Title: Rattus norvegicus Wdr11 – WD repeat domain 11 [D3Z9L5]

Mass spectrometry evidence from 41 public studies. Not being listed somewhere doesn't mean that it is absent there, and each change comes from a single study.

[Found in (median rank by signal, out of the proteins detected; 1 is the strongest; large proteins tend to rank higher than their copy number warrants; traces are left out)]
  neurointermediate lobe of pituitary | rank 680 of 7400 (2 studies, 420 to 940)
  frontal cortex | rank 1400 of 6700 (1 study)
  RCS cells | rank 1200 of 3400 (1 study)
  INS-1E cells | rank 2100 of 10000 (1 study)
  skeletal muscle | rank 1200 of 3400 (1 study)
  testis | rank 1700 of 5600 (1 study)
  primitive heart tube | rank 2000 of 7100 (1 study)
  heart primordium | rank 2100 of 7200 (1 study)
  R28 cells | rank 1600 of 4200 (1 study)
  hippocampus | rank 2100 of 5600 (5 studies, 770 to 3300)
  kidney | rank 2600 of 7300 (3 studies, 1700 to 3700)
  medial prefrontal cortex | rank 2000 of 4500 (1 study)
  prostate | rank 1900 of 3900 (1 study)
  lung | rank 2800 of 7600 (2 studies, 1900 to 3800)
  Sertoli cells | rank 2300 of 4400 (1 study)
  oligodendrocyte precursor cells | rank 2000 of 3400 (1 study)
  submandibular gland | rank 2400 of 4700 (1 study)
  spermatocytes | rank 2300 of 4300 (1 study)
  cortical neurons | rank 2500 of 4700 (1 study)
  nucleus accumbens | rank 2800 of 5900 (2 studies, 2100 to 3600)
  cerebellum molecular layer | rank 2700 of 5100 (1 study)
  spermatids | rank 2500 of 4200 (1 study)
  PC12 cells | rank 2400 of 3900 (1 study)
  cultured neuronal cells | rank 3100 of 6300 (1 study)
  thymus | rank 2500 of 3800 (1 study)
  cerebellar white matter | rank 2900 of 4900 (1 study)
  spinal cord | rank 3300 of 6700 (2 studies, 3200 to 3400)
  medial amygdala | rank 2700 of 4500 (1 study)
  trigeminal ganglion | rank 3000 of 4800 (1 study)
  cardiomyocytes | rank 3200 of 5500 (1 study)
  glomerulus | rank 3400 of 6200 (1 study)
  liver | rank 2900 of 4300 (4 studies, 1700 to 3200)
  left atrium | rank 3500 of 5600 (1 study)
  right atrium | rank 3600 of 5700 (1 study)
  INS-1 cells | rank 3400 of 5000 (1 study)
  kidney tubules | rank 3700 of 5900 (1 study)
  bone marrow mesenchymal stromal cells | rank 4200 of 7300 (1 study)
  NR8383 cells | rank 3800 of 6000 (1 study)
  heart | rank 4200 of 6700 (1 study)

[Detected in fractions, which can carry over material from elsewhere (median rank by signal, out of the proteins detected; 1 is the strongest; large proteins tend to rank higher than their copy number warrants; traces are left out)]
  INS-1E cells, membranes | rank 1100 of 9300 (1 study)
  frontal cortex, synaptosomes | rank 1700 of 6700 (1 study)
  L6 myoblasts, membranes | rank 1800 of 6200 (1 study)

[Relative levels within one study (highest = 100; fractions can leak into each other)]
  fractions of INS-1E cells: membranes 100, whole 44, cytoplasm 36, nucleus 21

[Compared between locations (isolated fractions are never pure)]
  Rattus norvegicus INS-1E cells | cytoplasm vs total lysate | 1.7× lower (n=3)
  Rattus norvegicus INS-1E cells | membrane fraction vs total lysate | 1.9× higher (n=3)
  Rattus norvegicus INS-1E cells | nucleus vs total lysate | 2.1× lower (n=3)
  heart tissue of rats | left atrium vs left ventricle | 4.7× higher (n=3)